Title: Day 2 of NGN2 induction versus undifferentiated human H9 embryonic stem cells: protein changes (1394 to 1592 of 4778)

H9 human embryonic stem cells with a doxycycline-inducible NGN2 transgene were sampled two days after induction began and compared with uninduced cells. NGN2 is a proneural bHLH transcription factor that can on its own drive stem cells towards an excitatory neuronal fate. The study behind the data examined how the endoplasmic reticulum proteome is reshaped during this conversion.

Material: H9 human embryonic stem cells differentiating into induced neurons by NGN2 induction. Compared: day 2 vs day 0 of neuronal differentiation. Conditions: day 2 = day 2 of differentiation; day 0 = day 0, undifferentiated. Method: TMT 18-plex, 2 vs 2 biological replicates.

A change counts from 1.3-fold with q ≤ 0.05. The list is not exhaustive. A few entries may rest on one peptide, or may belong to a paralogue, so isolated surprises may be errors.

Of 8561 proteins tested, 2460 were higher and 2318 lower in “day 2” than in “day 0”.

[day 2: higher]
gene	name	fold	replicates_agreeing
FAM110A	Protein FAM110A	2.3-fold	2/2
KCNIP4	Kv channel-interacting protein 4	2.3-fold	2/2
EFR3B	Protein EFR3 homolog B	2.3-fold	2/2
SDK2	Protein sidekick-2	2.3-fold	2/2
TRIM44	Tripartite motif-containing protein 44	2.3-fold	2/2
NBDY	Negative regulator of P-body association	2.3-fold	2/2
TET2	Methylcytosine dioxygenase TET2	2.3-fold	2/2
RTN4RL1	Reticulon-4 receptor-like 1	2.3-fold	2/2
NIPSNAP3A	Protein NipSnap homolog 3A	2.3-fold	2/2
BTN2A2	Butyrophilin subfamily 2 member A2	2.3-fold	2/2
FANCB	Fanconi anemia group B protein	2.3-fold	2/2
WASHC3	WASH complex subunit 3	2.3-fold	2/2
FER	Tyrosine-protein kinase Fer	2.3-fold	2/2
KCTD6	BTB/POZ domain-containing protein KCTD6	2.3-fold	2/2
SNX29	Sorting nexin-29	2.3-fold	2/2
NNT	NAD(P) transhydrogenase, mitochondrial	2.3-fold	2/2
GSTM2	Glutathione S-transferase Mu 2	2.3-fold	2/2
SHF	SH2 domain-containing adapter protein F	2.3-fold	2/2
EBP	3-beta-hydroxysteroid-Delta(8),Delta(7)-isomerase	2.3-fold	2/2
STMN2	Stathmin-2	2.3-fold	2/2
SLC27A1	Long-chain fatty acid transport protein 1	2.3-fold	2/2
ANKRD13A	Ankyrin repeat domain-containing protein 13A	2.3-fold	2/2
IFI27L2	Interferon alpha-inducible protein 27-like protein 2	2.3-fold	2/2
NAGLU	Alpha-N-acetylglucosaminidase	2.3-fold	2/2
MAPKAPK2	MAP kinase-activated protein kinase 2	2.3-fold	2/2
FAM13A	Protein FAM13A	2.3-fold	2/2
MAPRE3	Microtubule-associated protein RP/EB family member 3	2.3-fold	2/2
MOB3A	MOB kinase activator 3A	2.3-fold	2/2
STXBP1	Syntaxin-binding protein 1	2.3-fold	2/2
ANO8	Anoctamin-8	2.2-fold	2/2
RB1	Retinoblastoma-associated protein	2.2-fold	2/2
ELFN1	Protein ELFN1	2.2-fold	2/2
LPIN3	Phosphatidate phosphatase LPIN3	2.2-fold	2/2
TAPT1	Transmembrane anterior posterior transformation protein 1 homolog	2.2-fold	2/2
DNMBP	Dynamin-binding protein	2.2-fold	2/2
GLI3	Transcriptional activator GLI3	2.2-fold	2/2
TMOD2	Tropomodulin-2	2.2-fold	2/2
ERLIN1	Erlin-1	2.2-fold	2/2
ITPRID2	Protein ITPRID2	2.2-fold	2/2
CYB5R4	Cytochrome b5 reductase 4	2.2-fold	2/2
LAMC1	Laminin subunit gamma-1	2.2-fold	2/2
TMEM123	Porimin	2.2-fold	2/2
FBLN2	Fibulin-2	2.2-fold	2/2
TCEA2	Transcription elongation factor A protein 2	2.2-fold	2/2
ABHD14B	Putative protein-lysine deacylase ABHD14B	2.2-fold	2/2
SNX16	Sorting nexin-16	2.2-fold	2/2
TTC13	Tetratricopeptide repeat protein 13	2.2-fold	2/2
BICC1	Protein bicaudal C homolog 1	2.2-fold	2/2
RGS16	Regulator of G-protein signaling 16	2.2-fold	2/2
SEMA6D	Semaphorin-6D	2.2-fold	2/2
FBXL2	F-box/LRR-repeat protein 2	2.2-fold	2/2
RAB3A	Ras-related protein Rab-3A	2.2-fold	2/2
ACP2	Lysosomal acid phosphatase	2.2-fold	2/2
LCOR	Isoform of Q96JN0, Ligand-dependent corepressor	2.2-fold	2/2
WNK4	Serine/threonine-protein kinase WNK4	2.2-fold	2/2
DGKA	Diacylglycerol kinase alpha	2.2-fold	2/2
BAIAP2	Isoform of Q9UQB8, Brain-specific angiogenesis inhibitor 1-associated protein 2	2.2-fold	2/2
SPC24	Isoform of Q8NBT2, Kinetochore protein Spc24	2.2-fold	2/2
ADCY3	Adenylate cyclase type 3	2.2-fold	2/2
PRXL2A	Peroxiredoxin-like 2A	2.2-fold	2/2
PRPS1	Isoform of P60891, Ribose-phosphate pyrophosphokinase 1	2.2-fold	2/2
PPIC	Peptidyl-prolyl cis-trans isomerase C	2.2-fold	2/2
GM2A	Ganglioside GM2 activator	2.2-fold	2/2
NAPA	Alpha-soluble NSF attachment protein	2.2-fold	2/2
ALDH5A1	Succinate-semialdehyde dehydrogenase, mitochondrial	2.2-fold	2/2
TUBGCP5	Gamma-tubulin complex component 5	2.2-fold	2/2
PXYLP1	2-phosphoxylose phosphatase 1	2.2-fold	2/2
ALDH9A1	4-trimethylaminobutyraldehyde dehydrogenase	2.2-fold	2/2
CBFB	Core-binding factor subunit beta	2.2-fold	2/2
THSD7A	Thrombospondin type-1 domain-containing protein 7A	2.2-fold	2/2
PREP	Prolyl endopeptidase	2.2-fold	2/2
FNDC3A	Fibronectin type-III domain-containing protein 3A	2.2-fold	2/2
AP1S3	AP-1 complex subunit sigma-3	2.2-fold	2/2
GRIK2	Glutamate receptor ionotropic, kainate 2	2.2-fold	2/2
SAMD8	Sphingomyelin synthase-related protein 1	2.2-fold	2/2
KYAT3	Kynurenine--oxoglutarate transaminase 3	2.2-fold	2/2
CRYL1	Lambda-crystallin homolog	2.2-fold	2/2
VPS26B	Vacuolar protein sorting-associated protein 26B	2.2-fold	2/2
EPB41	Protein 4.1	2.2-fold	2/2
PTMS	Parathymosin	2.2-fold	2/2
ASTN2	Astrotactin-2	2.2-fold	2/2
USP30	Ubiquitin carboxyl-terminal hydrolase 30	2.2-fold	2/2
SLC35E2B	Solute carrier family 35 member E2B	2.2-fold	2/2
PTPRU	Receptor-type tyrosine-protein phosphatase U	2.2-fold	2/2
CRYBG3	Very large A-kinase anchor protein	2.2-fold	2/2
KLHL25	Kelch-like protein 25	2.2-fold	2/2
INPP5J	Phosphatidylinositol 4,5-bisphosphate 5-phosphatase A	2.2-fold	2/2
PNPO	Pyridoxine-5'-phosphate oxidase	2.2-fold	2/2
RIPOR1	Rho family-interacting cell polarization regulator 1	2.2-fold	2/2
LIPG	Endothelial lipase	2.2-fold	2/2
ITGB1BP1	Integrin beta-1-binding protein 1	2.2-fold	2/2
FES	Tyrosine-protein kinase Fes/Fps	2.2-fold	2/2
PEPD	Xaa-Pro dipeptidase	2.2-fold	2/2
SPRYD7	SPRY domain-containing protein 7	2.2-fold	2/2
SYNJ1	Synaptojanin-1	2.2-fold	2/2
NID1	Nidogen-1	2.2-fold	2/2
IL17RC	Interleukin-17 receptor C	2.2-fold	2/2
FHL1	Four and a half LIM domains protein 1	2.2-fold	2/2
COQ8A	Atypical kinase COQ8A, mitochondrial	2.1-fold	2/2

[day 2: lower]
symbol	protein	fold	replicates_agreeing
UBE2C	Ubiquitin-conjugating enzyme E2 C	2-fold	2/2
PUM3	Pumilio homolog 3	2-fold	2/2
WDR36	WD repeat-containing protein 36	2-fold	2/2
SNAPC1	snRNA-activating protein complex subunit 1	2-fold	2/2
MMP2	72 kDa type IV collagenase	2-fold	2/2
CCDC120	Coiled-coil domain-containing protein 120	2-fold	2/2
CEP70	Centrosomal protein of 70 kDa	2-fold	2/2
RALA	Ras-related protein Ral-A	2-fold	2/2
MPP1	55 kDa erythrocyte membrane protein	2-fold	2/2
TNFRSF21	Tumor necrosis factor receptor superfamily member 21	2-fold	2/2
PRORP	Mitochondrial ribonuclease P catalytic subunit	2-fold	2/2
SEL1L3	Protein sel-1 homolog 3	2-fold	2/2
RUNDC1	RUN domain-containing protein 1	2-fold	2/2
AIFM2	Ferroptosis suppressor protein 1	2-fold	2/2
SURF6	Surfeit locus protein 6	2-fold	2/2
DCAF13	DDB1- and CUL4-associated factor 13	2-fold	2/2
INCENP	Inner centromere protein	2-fold	2/2
PPIG	Peptidyl-prolyl cis-trans isomerase G	2-fold	2/2
THOC1	THO complex subunit 1	2-fold	2/2
RRP12	RRP12-like protein	2-fold	2/2
DDX27	Probable ATP-dependent RNA helicase DDX27	2-fold	2/2
MRPL52	Large ribosomal subunit protein mL52	2-fold	2/2
RAP1GAP2	Rap1 GTPase-activating protein 2	2-fold	2/2
MACC1	Metastasis-associated in colon cancer protein 1	2-fold	2/2
CDCA2	Cell division cycle-associated protein 2	2-fold	2/2
NUP42	Nucleoporin NUP42	2-fold	2/2
ZNF43	Zinc finger protein 43	2-fold	2/2
FERMT1	Fermitin family homolog 1	2-fold	2/2
LLGL2	LLGL scribble cell polarity complex component 2	2-fold	2/2
DMAC1	Distal membrane-arm assembly complex protein 1	2-fold	2/2
DEGS1	Sphingolipid delta(4)-desaturase DES1	2-fold	2/2
COMT	Catechol O-methyltransferase	2-fold	2/2
COA7	Cytochrome c oxidase assembly factor 7	2-fold	2/2
BLM	RecQ-like DNA helicase BLM	2-fold	2/2
CDR2L	Cerebellar degeneration-related protein 2-like	2-fold	2/2
ESCO1	N-acetyltransferase ESCO1	2-fold	2/2
SMARCA1	SWI/SNF-related matrix-associated actin-dependent regulator of chromatin subfamily A member 1	2-fold	2/2
TMEM242	Transmembrane protein 242	2-fold	2/2
NCL	Nucleolin	2-fold	2/2
FAM222B	Protein FAM222B	1.9-fold	2/2
AMMECR1	Nuclear protein AMMECR1	1.9-fold	2/2
CHM	Rab proteins geranylgeranyltransferase component A 1	1.9-fold	2/2
CENPF	Centromere protein F	1.9-fold	2/2
RPL38	Large ribosomal subunit protein eL38	1.9-fold	2/2
GIGYF1	GRB10-interacting GYF protein 1	1.9-fold	2/2
PHRF1	PHD and RING finger domain-containing protein 1	1.9-fold	2/2
RBMS1	RNA-binding motif, single-stranded-interacting protein 1	1.9-fold	2/2
DDX21	Nucleolar RNA helicase 2	1.9-fold	2/2
SLC5A3	Sodium/myo-inositol cotransporter	1.9-fold	2/2
PNN	Pinin	1.9-fold	2/2
SOCS6	Suppressor of cytokine signaling 6	1.9-fold	2/2
ARAP1	Arf-GAP with Rho-GAP domain, ANK repeat and PH domain-containing protein 1	1.9-fold	2/2
RPS25	Small ribosomal subunit protein eS25	1.9-fold	2/2
MYSM1	Deubiquitinase MYSM1	1.9-fold	2/2
RBM39	RNA-binding protein 39	1.9-fold	2/2
CCNL2	Cyclin-L2	1.9-fold	2/2
ELOA	Elongin-A	1.9-fold	2/2
SMPD4	Sphingomyelin phosphodiesterase 4	1.9-fold	2/2
PRPF6	Pre-mRNA-processing factor 6	1.9-fold	2/2
ADGRV1	Adhesion G-protein coupled receptor V1	1.9-fold	2/2
CLUH	Clustered mitochondria protein homolog	1.9-fold	2/2
MNAT1	CDK-activating kinase assembly factor MAT1	1.9-fold	2/2
CNN2	Calponin-2	1.9-fold	2/2
LINGO1	Leucine-rich repeat and immunoglobulin-like domain-containing nogo receptor-interacting protein 1	1.9-fold	2/2
RFC1	Replication factor C subunit 1	1.9-fold	2/2
PLS3	Plastin-3	1.9-fold	2/2
SEPHS1	Selenide, water dikinase 1	1.9-fold	2/2
FRG1	Protein FRG1	1.9-fold	2/2
RSL1D1	Ribosomal L1 domain-containing protein 1	1.9-fold	2/2
GRB10	Growth factor receptor-bound protein 10	1.9-fold	2/2
DHDDS	Dehydrodolichyl diphosphate synthase complex subunit DHDDS	1.9-fold	2/2
PAPSS2	Bifunctional 3'-phosphoadenosine 5'-phosphosulfate synthase 2	1.9-fold	2/2
GTF2H4	General transcription factor IIH subunit 4	1.9-fold	2/2
BSG	Basigin	1.9-fold	2/2
LSG1	Large subunit GTPase 1 homolog	1.9-fold	2/2
ECPAS	Proteasome adapter and scaffold protein ECM29	1.9-fold	2/2
DDX51	ATP-dependent RNA helicase DDX51	1.9-fold	2/2
TFE3	Transcription factor E3	1.9-fold	2/2
CDR2	Cerebellar degeneration-related protein 2	1.9-fold	2/2
PEX26	Peroxisome assembly protein 26	1.9-fold	2/2
CDC7	Cell division cycle 7-related protein kinase	1.9-fold	2/2
MYORG	Myogenesis-regulating glycosidase	1.9-fold	2/2
PRR36	Proline-rich protein 36	1.9-fold	2/2
ZMYND19	Zinc finger MYND domain-containing protein 19	1.9-fold	2/2
TFDP1	Transcription factor Dp-1	1.9-fold	2/2
INTU	Protein inturned	1.9-fold	2/2
LMO4	LIM domain transcription factor LMO4	1.9-fold	2/2
ELL	RNA polymerase II elongation factor ELL	1.9-fold	2/2
AP3M2	AP-3 complex subunit mu-2	1.9-fold	2/2
NBEA	Neurobeachin	1.9-fold	2/2
BRIX1	Ribosome biogenesis protein BRX1 homolog	1.9-fold	2/2
TRIM27	Zinc finger protein RFP	1.9-fold	2/2
EIF2S2	Eukaryotic translation initiation factor 2 subunit 2	1.9-fold	2/2
EIF2AK4	eIF-2-alpha kinase GCN2	1.9-fold	2/2
EIF3A	Eukaryotic translation initiation factor 3 subunit A	1.9-fold	2/2
TMEM209	Transmembrane protein 209	1.9-fold	2/2
SLC6A6	Sodium- and chloride-dependent taurine transporter	1.9-fold	2/2
SEH1L	Nucleoporin SEH1	1.9-fold	2/2
NHERF1	Na(+)/H(+) exchange regulatory cofactor NHE-RF1	1.9-fold	2/2
NACC1	Nucleus accumbens-associated protein 1	1.9-fold	2/2